## ZMO0757 (TPR repeat-containing protein) in Zymomonas mobilis

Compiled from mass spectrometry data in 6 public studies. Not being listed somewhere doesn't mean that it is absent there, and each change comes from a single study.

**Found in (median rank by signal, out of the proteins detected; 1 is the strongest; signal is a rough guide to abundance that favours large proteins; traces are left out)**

- cultured cells; no. 690 of 1500 (6 studies, 600 to 830)

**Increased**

- 25% hydrolysate vs minimal medium — Zymomonas mobilis ZM4 cultures grown anaerobically — 1.6x (n=3)

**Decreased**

- aerobic vs anaerobic growth, rich medium, stationary phase — Zymomonas mobilis ZM4 cells grown in rich medium with glucose — 1.7x (n=3)